Title: TurboID proximity labelling of UPF3B versus TurboID alone in human Flp-In T-REx 293 UPF3B knockout cells

UPF3B is a nonsense-mediated mRNA decay (NMD) factor thought to link the exon junction complex, which is deposited on spliced mRNAs, to the NMD protein UPF2. FLAG-TurboID-tagged wild-type UPF3B was expressed in human Flp-In T-REx 293 cells lacking endogenous UPF3B. TurboID is a promiscuous biotin ligase that tags proteins near the bait. The biotinylated proteins were purified and compared with those from cells expressing a TurboID control without UPF3B.

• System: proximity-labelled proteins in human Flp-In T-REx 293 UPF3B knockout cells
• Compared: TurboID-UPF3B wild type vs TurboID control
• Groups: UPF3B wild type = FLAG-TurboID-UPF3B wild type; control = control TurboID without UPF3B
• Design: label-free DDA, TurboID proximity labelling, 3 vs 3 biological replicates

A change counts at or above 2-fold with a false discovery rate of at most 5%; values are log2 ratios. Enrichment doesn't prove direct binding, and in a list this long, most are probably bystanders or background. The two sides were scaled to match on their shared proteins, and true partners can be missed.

Of 1063 proteins compared, 158 were enriched.

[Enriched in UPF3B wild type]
Erbin (ERBIN) [Q96RT1]: +5.5, 3/3 agree, q=9e-05; Protein LYRIC (MTDH) [Q86UE4]: +4.2, 3/3 agree, q=0.0001; Cyclin-dependent kinase 11B (CDK11B/CDK11A) [P21127]: +3.4, 3/3 agree, q=0.0003; Regulator of nonsense transcripts 1 (UPF1) [Q92900]: +3.2, 3/3 agree, q=1e-05; 3'-5' RNA helicase YTHDC2 (YTHDC2) [Q9H6S0]: +3.0, 3/3 agree, q=0.0001; ATP-dependent RNA helicase DDX50 (DDX50) [Q9BQ39]: +2.8, 3/3 agree, q=0.0001; Treacle protein (TCOF1) [Q13428]: +2.7, 3/3 agree, q=3e-05; Cytoskeleton-associated protein 2 (CKAP2) [Q8WWK9]: +2.6, 3/3 agree, q=0.0004; Nucleosome assembly protein 1-like 1 (NAP1L1) [P55209]: +2.6, 3/3 agree, q=1e-05; S-adenosylhomocysteine hydrolase-like protein 1 (AHCYL1) [O43865]: +2.3, 3/3 agree, q=0.0001; Bcl-2-associated transcription factor 1 (BCLAF1) [Q9NYF8]: +2.1, 3/3 agree, q=3e-05; Nucleolin (NCL) [P19338]: +2.1, 3/3 agree, q=3e-05; SERPINE1 mRNA-binding protein 1 (SERBP1) [Q8NC51]: +2.0, 3/3 agree, q=0.0002.
BUD13 homolog (BUD13) [Q9BRD0]: +2.0, 3/3 agree, q=9e-05; Elongin-A (ELOA) [Q14241]: +1.9, 3/3 agree, q=0.006; Thyroid hormone receptor-associated protein 3 (THRAP3) [Q9Y2W1]: +1.9, 3/3 agree, q=3e-05; Importin-7 (IPO7) [O95373]: +1.9, 3/3 agree, q=3e-05; Nucleolar and coiled-body phosphoprotein 1 (NOLC1) [Q14978]: +1.9, 3/3 agree, q=0.01; Nucleolar GTP-binding protein 2 (GNL2) [Q13823]: +1.8, 3/3 agree, q=0.0003; Casein kinase II subunit alpha' (CSNK2A2) [P19784]: +1.7, 3/3 agree, q=0.002; ATP-binding cassette sub-family F member 1 (ABCF1) [Q8NE71]: +1.6, 3/3 agree, q=0.0007; Double-stranded RNA-binding protein Staufen homolog 1 (STAU1) [O95793]: +1.6, 3/3 agree, q=0.0002; Eukaryotic translation initiation factor 5 (EIF5) [P55010]: +1.6, 3/3 agree, q=0.003; U4/U6.U5 tri-snRNP-associated protein 1 (SART1) [O43290]: +1.5, 3/3 agree, q=0.0001; Nucleophosmin (NPM1) [P06748]: +1.5, 3/3 agree, q=0.0001; Apoptotic chromatin condensation inducer in the nucleus (ACIN1) [Q9UKV3]: +1.5, 3/3 agree, q=0.0002.
G patch domain-containing protein 4 (GPATCH4) [Q5T3I0]: +1.5, 3/3 agree, q=0.0003; Multiple myeloma tumor-associated protein 2 (MMTAG2) [Q9BU76]: +1.4, 3/3 agree, q=0.0004; Vigilin (HDLBP) [Q00341]: +1.4, 3/3 agree, q=0.003; STING ER exit protein (STEEP1) [Q9H5V9]: +1.4, 3/3 agree, q=0.003; Polymerase delta-interacting protein 3 (POLDIP3) [Q9BY77]: +1.4, 3/3 agree, q=0.0004; Protein Red (IK) [Q13123]: +1.4, 3/3 agree, q=0.0005; Serine/threonine-protein phosphatase 6 regulatory subunit 3 (PPP6R3) [Q5H9R7]: +1.3, 3/3 agree, q=0.003; Ras GTPase-activating protein-binding protein 1 (G3BP1) [Q13283]: +1.3, 3/3 agree, q=0.0002; Serine/arginine repetitive matrix protein 2 (SRRM2) [Q9UQ35]: +1.2, 3/3 agree, q=0.003; Eukaryotic translation initiation factor 4B (EIF4B) [P23588]: +1.2, 3/3 agree, q=0.0005; Protein PRRC2A (PRRC2A) [P48634]: +1.2, 3/3 agree, q=0.0002; FLAG_TurboID_UPF3B_WT: +1.2, 3/3 agree, q=0.0004; RNA polymerase II-associated factor 1 homolog (PAF1) [Q8N7H5]: +1.2, 3/3 agree, q=0.01.
Zinc finger CCCH-type antiviral protein 1 (ZC3HAV1) [Q7Z2W4]: +1.2, 3/3 agree, q=0.001; Histone deacetylase complex subunit SAP18 (SAP18) [O00422]: +1.1, 3/3 agree, q=0.0003; Zinc finger matrin-type protein 2 (ZMAT2) [Q96NC0]: +1.1, 3/3 agree, q=0.03; Cold shock domain-containing protein E1 (CSDE1) [O75534]: +1.1, 3/3 agree, q=0.0002; General transcription factor IIF subunit 2 (GTF2F2) [P13984]: +1.1, 3/3 agree, q=0.002; Craniofacial development protein 1 (CFDP1) [Q9UEE9]: +1.0, 3/3 agree, q=0.003; Activity-dependent neuroprotector homeobox protein (ADNP) [Q9H2P0]: +1.0, 3/3 agree, q=0.009; Importin subunit alpha-4 (KPNA3/KPNA4) [O00505]: +1.0, 3/3 agree, q=0.002.

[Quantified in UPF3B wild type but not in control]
Phosphoribosyl pyrophosphate synthase-associated protein 2 (PRPSAP2) [O60256]: 3/3 replicates; Tubulin alpha-1A chain (TUBA1A/TUBA3D/TUBA3C/…) [Q71U36]: 3/3 replicates; Regulator of nonsense transcripts 2 (UPF2) [Q9HAU5]: 3/3 replicates; Small acidic protein (SMAP) [O00193]: 3/3 replicates; 28 kDa heat- and acid-stable phosphoprotein (PDAP1) [Q13442]: 3/3 replicates; Importin-8 (IPO8) [O15397]: 3/3 replicates; RNA-binding protein with serine-rich domain 1 (RNPS1) [Q15287]: 3/3 replicates; PIN2/TERF1-interacting telomerase inhibitor 1 (PINX1) [Q96BK5]: 3/3 replicates; Protein LTV1 homolog (LTV1) [Q96GA3]: 3/3 replicates; Actin nucleation-promoting factor WASL (WASL) [O00401]: 3/3 replicates; Zinc finger Ran-binding domain-containing protein 2 (ZRANB2) [O95218]: 3/3 replicates; Protein LSM14 homolog A (LSM14A) [Q8ND56]: 3/3 replicates; DnaJ homolog subfamily C member 21 (DNAJC21) [Q5F1R6]: 3/3 replicates; Casein kinase II subunit beta (CSNK2B) [P67870]: 3/3 replicates; Nucleosome assembly protein 1-like 4 (NAP1L4) [Q99733]: 3/3 replicates; Casein kinase II subunit alpha (CSNK2A1/CSNK2A3) [P68400]: 3/3 replicates; RNA-binding motif protein, X-linked 2 (RBMX2) [Q9Y388]: 3/3 replicates; Protein 4.1 (EPB41) [P11171]: 3/3 replicates; H/ACA ribonucleoprotein complex subunit DKC1 (DKC1) [O60832]: 3/3 replicates; Pre-mRNA-splicing factor 38A (PRPF38A) [Q8NAV1]: 3/3 replicates; Double-stranded RNA-binding protein Staufen homolog 2 (STAU2) [Q9NUL3]: 3/3 replicates; Ribosomal RNA processing protein 1 homolog B (RRP1B) [Q14684]: 3/3 replicates; WD repeat-containing protein 70 (WDR70) [Q9NW82]: 3/3 replicates; DNA topoisomerase 3-beta-1 (TOP3B) [O95985]: 3/3 replicates; Eukaryotic translation initiation factor 3 subunit J (EIF3J) [O75822]: 3/3 replicates; Protein FAM50A (FAM50A) [Q14320]: 3/3 replicates.
Cilia- and flagella-associated protein 20 (CFAP20) [Q9Y6A4]: 3/3 replicates; Testis development-related protein (TDRP) [Q86YL5]: 3/3 replicates; E3 ubiquitin-protein ligase RBBP6 (RBBP6) [Q7Z6E9]: 3/3 replicates; Tudor domain-containing protein 3 (TDRD3) [Q9H7E2]: 3/3 replicates; Serine/threonine-protein kinase PRP4 homolog (PRP4K) [Q13523]: 3/3 replicates; Zinc finger CCCH domain-containing protein 15 (ZC3H15) [Q8WU90]: 3/3 replicates; Probable rRNA-processing protein EBP2 (EBNA1BP2) [Q99848]: 3/3 replicates; CCAAT/enhancer-binding protein zeta (CEBPZ) [Q03701]: 3/3 replicates; Microfibrillar-associated protein 1 (MFAP1) [P55081]: 3/3 replicates; Nuclear speckle splicing regulatory protein 1 (NSRP1) [Q9H0G5]: 3/3 replicates; MAP7 domain-containing protein 3 (MAP7D3) [Q8IWC1]: 3/3 replicates; Protein CASC3 (CASC3) [O15234]: 3/3 replicates; ER lumen protein-retaining receptor 1 (KDELR1) [P24390]: 3/3 replicates; Single-stranded DNA-binding protein, mitochondrial (SSBP1) [Q04837]: 3/3 replicates; Eukaryotic translation initiation factor 4E (EIF4E) [P06730]: 3/3 replicates; DNA (cytosine-5)-methyltransferase 1 (DNMT1) [P26358]: 3/3 replicates; Nuclear cap-binding protein subunit 3 (NCBP3) [Q53F19]: 3/3 replicates; Kelch repeat and BTB domain-containing protein 6 (KBTBD6) [Q86V97]: 3/3 replicates; Tyrosyl-DNA phosphodiesterase 2 (TDP2) [O95551]: 3/3 replicates; Coiled-coil domain-containing protein 138 (CCDC138) [Q96M89]: 3/3 replicates; Deoxynucleotidyltransferase terminal-interacting protein 2 (DNTTIP2) [Q5QJE6]: 3/3 replicates; (E3-independent) E2 ubiquitin-conjugating enzyme (UBE2O) [Q9C0C9]: 3/3 replicates; SRSF protein kinase 2 (SRPK2) [P78362]: 3/3 replicates; Nucleoplasmin-3 (NPM3) [O75607]: 3/3 replicates; Microtubule-associated protein RP/EB family member 1 (MAPRE1) [Q15691]: 3/3 replicates; Spliceosome-associated protein CWC27 homolog (CWC27) [Q6UX04]: 3/3 replicates.
Peptidyl-prolyl cis-trans isomerase FKBP3 (FKBP3) [Q00688]: 3/3 replicates; Glycylpeptide N-tetradecanoyltransferase 1 (NMT1) [P30419]: 3/3 replicates; Gamma-adducin (ADD3) [Q9UEY8]: 3/3 replicates; Transcription initiation factor TFIID subunit 7 (TAF7) [Q15545]: 3/3 replicates; Activated RNA polymerase II transcriptional coactivator p15 (SUB1) [P53999]: 3/3 replicates; Occludin (OCLN) [Q16625]: 3/3 replicates; Zinc finger CCCH domain-containing protein 18 (ZC3H18) [Q86VM9]: 3/3 replicates; Endothelial differentiation-related factor 1 (EDF1) [O60869]: 3/3 replicates; Serum response factor-binding protein 1 (SRFBP1) [Q8NEF9]: 3/3 replicates; Nascent polypeptide-associated complex subunit alpha (NACA/NACA4P) [Q13765]: 3/3 replicates; Polycystin-1 (PKD1) [P98161]: 3/3 replicates; RNA polymerase-associated protein LEO1 (LEO1) [Q8WVC0]: 3/3 replicates; pre-rRNA 2'-O-ribose RNA methyltransferase FTSJ3 (FTSJ3) [Q8IY81]: 3/3 replicates; RNA exonuclease 4 (REXO4) [Q9GZR2]: 3/3 replicates; Nonsense-mediated mRNA decay factor SMG9 (SMG9) [Q9H0W8]: 3/3 replicates; Bystin (BYSL) [Q13895]: 3/3 replicates; GPALPP motifs-containing protein 1 (GPALPP1) [Q8IXQ4]: 3/3 replicates; SAP30-binding protein (SAP30BP) [Q9UHR5]: 3/3 replicates; U4/U6 small nuclear ribonucleoprotein Prp31 (PRPF31) [Q8WWY3]: 3/3 replicates; Sorting nexin-6 (SNX6) [Q9UNH7]: 3/3 replicates; Segment polarity protein dishevelled homolog DVL-3 (DVL3) [Q92997]: 3/3 replicates; Ensconsin (MAP7) [Q14244]: 3/3 replicates; Aminoacyl tRNA synthase complex-interacting multifunctional protein 2 (AIMP2) [Q13155]: 3/3 replicates; Serine/arginine repetitive matrix protein 1 (SRRM1) [Q8IYB3]: 3/3 replicates; Caprin-1 (CAPRIN1) [Q14444]: 3/3 replicates; Serine/threonine-protein kinase RIO1 (RIOK1) [Q9BRS2]: 3/3 replicates.
RNA polymerase-associated protein RTF1 homolog (RTF1) [Q92541]: 3/3 replicates; ADP/ATP translocase 1 (SLC25A4) [P12235]: 3/3 replicates; Alpha-adducin (ADD1) [P35611]: 3/3 replicates; Desmoglein-2 (DSG2) [Q14126]: 3/3 replicates; Gamma-taxilin (TXLNG) [Q9NUQ3]: 3/3 replicates; Nuclear cap-binding protein subunit 1 (NCBP1) [Q09161]: 3/3 replicates; Nucleolar complex protein 3 homolog (NOC3L) [Q8WTT2]: 3/3 replicates; La-related protein 1B (LARP1B) [Q659C4]: 3/3 replicates; Transmembrane protein 33 (TMEM33) [P57088]: 3/3 replicates; Serine/threonine-protein phosphatase 6 regulatory ankyrin repeat subunit C (ANKRD52) [Q8NB46]: 3/3 replicates; Ubiquitin carboxyl-terminal hydrolase 42 (USP42) [Q9H9J4]: 3/3 replicates; Actin-related protein 2/3 complex subunit 1A (ARPC1A) [Q92747]: 3/3 replicates; HBS1-like protein (HBS1L) [Q9Y450]: 3/3 replicates; RNA polymerase-associated protein CTR9 homolog (CTR9) [Q6PD62]: 3/3 replicates; Synaptosomal-associated protein 29 (SNAP29) [O95721]: 3/3 replicates; Programmed cell death protein 4 (PDCD4) [Q53EL6]: 3/3 replicates; Protein CDV3 homolog (CDV3) [Q9UKY7]: 3/3 replicates; Ankyrin repeat domain-containing protein 17 (ANKRD17) [O75179]: 3/3 replicates; Hyaluronan mediated motility receptor (HMMR) [O75330]: 3/3 replicates; Putative ATP-dependent RNA helicase DHX57 (DHX57) [Q6P158]: 3/3 replicates; V-type proton ATPase subunit H (ATP6V1H) [Q9UI12]: 3/3 replicates; Negative elongation factor E (NELFE) [P18615]: 3/3 replicates; Coxsackievirus and adenovirus receptor (CXADR) [P78310]: 3/3 replicates; FACT complex subunit SSRP1 (SSRP1) [Q08945]: 3/3 replicates; Small ribosomal subunit protein uS10m (MRPS10) [P82664]: 3/3 replicates; MAP7 domain-containing protein 2 (MAP7D2) [Q96T17]: 3/3 replicates.
Protein regulator of cytokinesis 1 (PRC1) [O43663]: 3/3 replicates; FAS-associated factor 2 (FAF2) [Q96CS3]: 3/3 replicates; Aspartate--tRNA ligase, mitochondrial (DARS2) [Q6PI48]: 3/3 replicates; Leukotriene A-4 hydrolase (LTA4H) [P09960]: 3/3 replicates; Importin-11 (IPO11) [Q9UI26]: 3/3 replicates; ATP-dependent RNA helicase DDX1 (DDX1) [Q92499]: 3/3 replicates; Large ribosomal subunit protein uL29 (RPL35) [P42766]: 3/3 replicates.

The NMD factors UPF1 and UPF2 are enriched with UPF3B, and UPF2 is detected only with the bait. RNPS1, SAP18 and ACIN1, which together form the exon junction complex-associated ASAP complex, are also enriched. Many nucleolar and nuclear RNA-processing proteins also appear (nucleolin, nucleophosmin, NOLC1, TCOF1). Proximity labelling captures neighbours as well as direct binding partners, so these need not all be stable interactors.